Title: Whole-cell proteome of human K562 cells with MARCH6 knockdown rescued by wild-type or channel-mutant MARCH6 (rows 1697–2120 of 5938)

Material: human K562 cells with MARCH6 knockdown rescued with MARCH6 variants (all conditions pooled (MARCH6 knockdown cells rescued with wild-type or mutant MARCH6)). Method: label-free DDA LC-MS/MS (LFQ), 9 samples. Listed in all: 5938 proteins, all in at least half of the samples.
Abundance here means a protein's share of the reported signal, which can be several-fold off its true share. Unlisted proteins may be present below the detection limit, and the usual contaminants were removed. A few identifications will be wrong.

Rank	Symbol	Accession	Amount (ppm)
1697	TEX10	Q9NXF1	120
1698	ITPA	Q9BY32	120
1699	TRIP13	Q15645	120
1700	TRIP6	Q15654	120
1701	HIKESHI	Q53FT3	120
1702	CHMP4A	Q9BY43	120
1703	RANBP9	Q96S59	110
1704	SCCPDH	Q8NBX0	110
1705	LONP2	Q86WA8	110
1706	SEPTIN11	Q9NVA2	110
1707	SMCHD1	A6NHR9	110
1708	AUP1	Q9Y679	110
1709	MRPS23	Q9Y3D9	110
1710	ERO1A	Q96HE7	110
1711	CAVIN1	Q6NZI2	110
1712	ERLIN2	O94905	110
1713	WDR5	P61964	110
1714	RIF1	Q5UIP0	110
1715	ARPC2	O15144	110
1716	MAP2K2	P36507	110
1717	SLC25A4	P12235	110
1718	PATL1	Q86TB9	110
1719	CUL4B	Q13620	110
1720	C9orf78	Q9NZ63	110
1721	EXOSC6	Q5RKV6	110
1722	DNMT1	P26358	110
1723	UGP2	Q16851	110
1724	PPIL2	Q13356	110
1725	RANBP3	Q9H6Z4	110
1726	RMDN3	Q96TC7	110
1727	GNAI2	P04899	110
1728	ECHDC1	Q9NTX5	110
1729	TMOD3	Q9NYL9	110
1730	FAM98B	Q52LJ0	110
1731	OPA1	O60313	110
1732	CORO7	P57737	110
1733	IDH3G	P51553	110
1734	EXOSC8	Q96B26	110
1735	ORC3	Q9UBD5	110
1736	ATF1	P18846	110
1737	CDC73	Q6P1J9	110
1738	STAT3	P40763	110
1739	TICAM2/TMED7	Q86XR7	110
1740	GCDH	Q92947	110
1741	SART3	Q15020	110
1742	EMC2	Q15006	110
1743	OCIAD1	Q9NX40	110
1744	HMGN1	P05114	110
1745	DARS2	Q6PI48	110
1746	MBOAT7	Q96N66	110
1747	PPP1R7	Q15435	110
1748	EXOSC2	Q13868	110
1749	ARPC5L	Q9BPX5	110
1750	THG1L	Q9NWX6	110
1751	TRIM25	Q14258	110
1752	STAM	Q92783	110
1753	CYB5R1	Q9UHQ9	110
1754	DCUN1D1	Q96GG9	110
1755	ACO1	P21399	110
1756	AAAS	Q9NRG9	110
1757	PSPH	P78330	110
1758	KIF2A	O00139	110
1759	UBE2S	Q16763	110
1760	NCAPH	Q15003	110
1761	PPP6R1	Q9UPN7	110
1762	DNAJA3	Q96EY1	110
1763	PRP4K	Q13523	110
1764	PCBD1	P61457	110
1765	HEXB	P07686	110
1766	MRPL46	Q9H2W6	110
1767	DCAF13	Q9NV06	110
1768	PRPF38A	Q8NAV1	110
1769	NDUFS4	O43181	110
1770	SMC3	Q9UQE7	110
1771	MPC2	O95563	110
1772	GNPDA1	P46926	110
1773	SCAMP3	O14828	110
1774	UBE2E1	P51965	110
1775	PPP4C	P60510	110
1776	HDDC2	Q7Z4H3	110
1777	EIF2B5	Q13144	110
1778	PKP3	Q9Y446	110
1779	BAZ1A	Q9NRL2	110
1780	NSDHL	Q15738	110
1781	ORC4	O43929	110
1782	RALA	P11233	110
1783	PRIM1	P49642	110
1784	EIF2D	P41214	110
1785	SCYL1	Q96KG9	110
1786	HDAC2	Q92769	110
1787	SCP2	P22307	110
1788	EXOSC9	Q06265	110
1789	MLLT11	Q13015	110
1790	SEPHS1	P49903	110
1791	DNAJC2	Q99543	110
1792	MGST2	Q99735	110
1793	EXOSC7	Q15024	110
1794	UHRF1	Q96T88	110
1795	DHX36	Q9H2U1	110
1796	PTGES2	Q9H7Z7	110
1797	HSD17B12	Q53GQ0	110
1798	DYNC1I2	Q13409	110
1799	HACD3	Q9P035	110
1800	ACAA1	P09110	110
1801	RHOT2	Q8IXI1	110
1802	PRKAR2B	P31323	110
1803	TIMM8A	O60220	110
1804	NDUFV1	P49821	110
1805	STX7	O15400	110
1806	PGP	A6NDG6	110
1807	TERF2IP	Q9NYB0	110
1808	YKT6	O15498	110
1809	UQCRQ	O14949	110
1810	PLK1	P53350	110
1811	IBTK	Q9P2D0	110
1812	ERVK3-1	B3KNS4	110
1813	GNAI3/GNAI1	P08754	110
1814	MYO18A	Q92614	110
1815	PRMT3	O60678	110
1816	TCAF1	Q9Y4C2	110
1817	JPT1	Q9UK76	110
1818	RBM25	P49756	110
1819	ARHGAP1	Q07960	110
1820	CLTB	P09497	110
1821	SUMO1P1/SUMO1	G2XKQ0	110
1822	BUD31	P41223	110
1823	MPST	P25325	110
1824	ITGB1	P05556	110
1825	MRPL45	Q9BRJ2	110
1826	HDLBP	Q00341	110
1827	ATP6V1F	Q16864	110
1828	TM9SF2	Q99805	110
1829	CORO1B	Q9BR76	110
1830	RPS15	P62841	110
1831	OARD1	Q9Y530	110
1832	CPSF7	Q8N684	110
1833	AP1M1	Q9BXS5	100
1834	TRNT1	Q96Q11	100
1835	PPM1B	O75688	100
1836	WDR4	P57081	100
1837	DDX20	Q9UHI6	100
1838	TXNRD2	Q9NNW7	100
1839	NDUFA13	Q9P0J0	100
1840	DMXL2	Q8TDJ6	100
1841	COX20	Q5RI15	100
1842	PRKAG1	P54619	100
1843	PEF1	Q9UBV8	100
1844	MBD3	O95983	100
1845	SLC2A3/SLC2A14	P11169	100
1846	SCFD1	Q8WVM8	100
1847	RCN2	Q14257	100
1848	PTPN11	Q06124	100
1849	WDR46	O15213	100
1850	FAF1	Q9UNN5	100
1851	PPP2R5D	Q14738	100
1852	VPS52	Q8N1B4	100
1853	NAPG	Q99747	100
1854	ZMPSTE24	O75844	100
1855	CHAMP1	Q96JM3	100
1856	SEH1L	Q96EE3	100
1857	SPC24	K7EJH0	100
1858	PRPF3	O43395	100
1859	DDX27	Q96GQ7	100
1860	RAD23A	P54725	100
1861	CUL3	Q13618	100
1862	MOGS	Q13724	100
1863	OXCT1	P55809	100
1864	DYNLT1	P63172	100
1865	MRPS16	Q9Y3D3	100
1866	ANKRD16	Q6P6B7	100
1867	EIF2B2	P49770	100
1868	ATG3	Q9NT62	100
1869	NSF	P46459	100
1870	GTF2F1	P35269	100
1871	ESYT2	A0FGR8	100
1872	PREP	P48147	100
1873	CLCC1	Q96S66	100
1874	TRA2A	Q13595	100
1875	PRPF38B	Q5VTL8	100
1876	SUV39H1	O43463	100
1877	NCOA4	Q13772	100
1878	TPX2	Q9ULW0	100
1879	SART1	O43290	100
1880	GALE	Q14376	100
1881	ARFGAP2	Q8N6H7	100
1882	TWF2	Q6IBS0	100
1883	CCDC12	Q8WUD4	100
1884	RAP1GDS1	P52306	100
1885	LAMTOR1	Q6IAA8	100
1886	TOR1AIP1	Q5JTV8	100
1887	SUPV3L1	Q8IYB8	100
1888	OTUD6B	Q8N6M0	100
1889	CSTF1	Q05048	100
1890	MTHFD1L	Q6UB35	100
1891	RPE	Q96AT9	100
1892	POLR3B	Q9NW08	100
1893	ZKSCAN8	Q15776	100
1894	NDUFA10	O95299	100
1895	FLOT1	O75955	100
1896	CCDC6	Q16204	100
1897	AQR	O60306	100
1898	PDCD4	Q53EL6	100
1899	RNF31	Q96EP0	100
1900	MRE11	P49959	100
1901	RAB3GAP2	Q9H2M9	100
1902	SNX9	Q9Y5X1	100
1903	NUP54	Q7Z3B4	100
1904	REEP5	Q00765	100
1905	ASH2L	Q9UBL3	100
1906	RBM10	P98175	100
1907	LARP4	Q71RC2	100
1908	RNF114	Q9Y508	100
1909	MDN1	Q9NU22	100
1910	B2M	P61769	100
1911	NAE1	Q13564	100
1912	GATAD2A	Q86YP4	100
1913	NCLN	Q969V3	100
1914	LAMP2	P13473	100
1915	GOSR2	O14653	100
1916	RER1	O15258	100
1917	LANCL1	O43813	99
1918	PPIL3	Q9H2H8	99
1919	KPNA3	O00505	99
1920	GDI1	P31150	99
1921	IGF2R	P11717	99
1922	LRRFIP1	Q32MZ4	99
1923	IMP3	Q9NV31	99
1924	TMED5	Q9Y3A6	99
1925	HGH1	Q9BTY7	99
1926	TPP1	O14773	99
1927	CFAP298	P57076	99
1928	OXA1L	Q15070	98
1929	CDK2	P24941	98
1930	PAK1IP1	Q9NWT1	98
1931	WDR18	Q9BV38	98
1932	NUP160	Q12769	98
1933	PTCD3	Q96EY7	98
1934	SNX5	Q9Y5X3	98
1935	UBE2O	Q9C0C9	98
1936	PITPNA	Q00169	98
1937	RAP2B	P61225	98
1938	FASTKD2	Q9NYY8	97
1939	DIS3	Q9Y2L1	97
1940	CBX1	P83916	97
1941	MRPS25	P82663	97
1942	ISOC2	Q96AB3	97
1943	SH3GLB1	Q9Y371	97
1944	REPS1	Q96D71	97
1945	RPP30	P78346	97
1946	TTC4	O95801	97
1947	EPS15	P42566	97
1948	CLPX	O76031	97
1949	XRN2	Q9H0D6	97
1950	HEBP2	Q9Y5Z4	97
1951	CKS1B	P61024	97
1952	FDXR	P22570	97
1953	ZC3H4	Q9UPT8	96
1954	NDUFB6	O95139	96
1955	PUS1	Q9Y606	96
1956	C11orf98	E9PRG8	96
1957	UBAP2	Q5T6F2	96
1958	CCDC86	Q9H6F5	96
1959	AP2S1	P53680	96
1960	SPTBN1	Q01082	96
1961	DCAF7	P61962	96
1962	CTNNA1	P35221	96
1963	SNX12	Q9UMY4	96
1964	HSDL2	Q6YN16	95
1965	MRPS27	Q92552	95
1966	RRP9	O43818	95
1967	MAP2K1	Q02750	95
1968	USP47	Q96K76	95
1969	PIGS	Q96S52	95
1970	MRPS9	P82933	95
1971	CBFB	Q13951	95
1972	UQCRH/UQCRHL	P07919	95
1973	CHMP5	Q9NZZ3	95
1974	TBL2	Q9Y4P3	95
1975	AKAP8L	Q9ULX6	95
1976	LRRC40	Q9H9A6	95
1977	UBXN7	O94888	95
1978	COMMD9	Q9P000	95
1979	SAMM50	Q9Y512	94
1980	YME1L1	Q96TA2	94
1981	ZPR1	O75312	94
1982	VAMP3	Q15836	94
1983	CLASP2	O75122	94
1984	POLR2C	P19387	94
1985	EMC1	Q8N766	94
1986	STAT1	P42224	94
1987	LRWD1	Q9UFC0	94
1988	THUMPD3	Q9BV44	94
1989	EDC3	Q96F86	94
1990	TXNDC9	O14530	94
1991	WBP11	Q9Y2W2	94
1992	LACTB2	Q53H82	93
1993	LIMS1	P48059	93
1994	TFB2M	Q9H5Q4	93
1995	RAB21	Q9UL25	93
1996	CTNND1	O60716	93
1997	PAGE1	O75459	93
1998	IDH3B	O43837	93
1999	CMAS	Q8NFW8	93
2000	TMEM43	Q9BTV4	93
2001	RIPK1	Q13546	93
2002	ATP6V0D1	P61421	93
2003	CTSB	P07858	93
2004	NQO1	P15559	93
2005	SH3GL1	Q99961	93
2006	THOP1	P52888	93
2007	AHSP	Q9NZD4	93
2008	LIG1	P18858	92
2009	USP48	Q86UV5	92
2010	ADI1	Q9BV57	92
2011	SDCBP	O00560	92
2012	M6PR	P20645	92
2013	PTBP3	O95758	92
2014	TMEM109	Q9BVC6	92
2015	CA1	P00915	92
2016	ELP1	O95163	92
2017	PNPO	Q9NVS9	92
2018	PREB	Q9HCU5	92
2019	MRPS2	Q9Y399	92
2020	DPM1	O60762	92
2021	UTP14A	Q9BVJ6	92
2022	UTP4	Q969X6	92
2023	FRG1	Q14331	92
2024	MRPL3	P09001	92
2025	UBXN4	Q92575	92
2026	UBR5	O95071	92
2027	NOMO2/NOMO3	Q5JPE7	92
2028	CDK11B	P21127	92
2029	NADK	O95544	91
2030	NDUFB5	O43674	91
2031	CLPB	Q9H078	91
2032	RLIG1	Q8N999	91
2033	PRKAR1A	P10644	91
2034	AIP	O00170	91
2035	HIBADH	P31937	91
2036	PUDP	Q08623	91
2037	ARL1	P40616	91
2038	FAHD2A	Q96GK7	91
2039	ACTR1B	P42025	91
2040	MGST3	O14880	91
2041	ARMC6	Q6NXE6	91
2042	EXOSC5	Q9NQT4	91
2043	NOSIP	Q9Y314	91
2044	RMC1	Q96DM3	91
2045	NGLY1	Q96IV0	90
2046	TBCB	Q99426	90
2047	RDH11	Q8TC12	90
2048	SMARCE1	Q969G3	90
2049	UBE2G1	P62253	90
2050	APIP	Q96GX9	90
2051	YOD1	Q5VVQ6	90
2052	ADD1	P35611	90
2053	PHF6	Q8IWS0	90
2054	IGF2BP2	Q9Y6M1	90
2055	UCK2	Q9BZX2	90
2056	NLN	Q9BYT8	90
2057	HM13	Q8TCT9	90
2058	POLE4	Q9NR33	90
2059	POLR2L	P62875	90
2060	DBNL	Q9UJU6	90
2061	CUL2	Q13617	89
2062	MFSD10	Q14728	89
2063	RACGAP1	Q9H0H5	89
2064	ZFR	Q96KR1	89
2065	ZC3H18	Q86VM9	89
2066	PML	P29590	89
2067	ACOT9	Q9Y305	89
2068	FAM83A	Q86UY5	89
2069	RAP1A	P62834	89
2070	NDUFA12	Q9UI09	89
2071	NIP7	Q9Y221	89
2072	VPS4A	Q9UN37	89
2073	DNAJB12	Q9NXW2	89
2074	EMC7	Q9NPA0	89
2075	CTH	P32929	89
2076	WDR82	Q6UXN9	89
2077	ORC2	Q13416	88
2078	GNL1	P36915	88
2079	MRPL43	Q8N983	88
2080	MRPL58	Q14197	88
2081	AP3B1	O00203	88
2082	ZNF687	Q8N1G0	88
2083	KLC1	Q07866	88
2084	MRPL19	P49406	88
2085	PITRM1	Q5JRX3	88
2086	IPO8	O15397	88
2087	CDC45	O75419	88
2088	POLR2B	P30876	88
2089	GTPBP1	O00178	87
2090	ACYP1	P07311	87
2091	UQCC2	Q9BRT2	87
2092	PFDN4	Q9NQP4	87
2093	STX12	Q86Y82	87
2094	PCM1	Q15154	87
2095	SMYD3	Q9H7B4	87
2096	CPSF3	Q9UKF6	87
2097	PRIMPOL	Q96LW4	87
2098	JAGN1	Q8N5M9	87
2099	HGS	O14964	86
2100	PFKM	P08237	86
2101	UBFD1	O14562	86
2102	XRCC3	O43542	86
2103	MRPL47	Q9HD33	86
2104	NOC3L	Q8WTT2	86
2105	TBPL1	P62380	86
2106	NEK9	Q8TD19	86
2107	IER3IP1	Q9Y5U9	86
2108	A0A1W2PRB8	A0A1W2PRB8	86
2109	ATP6V1C1	P21283	86
2110	ILKAP	Q9H0C8	86
2111	ARHGEF1	Q92888	86
2112	TFCP2	Q12800	86
2113	OSBPL8	Q9BZF1	86
2114	GPKOW	Q92917	86
2115	NDUFA6	P56556	86
2116	PPP1R12A	O14974	86
2117	NUP50	Q9UKX7	86
2118	ADISSP	Q9GZN8	86
2119	NRBP1	Q9UHY1	85
2120	CIAO1	O76071	85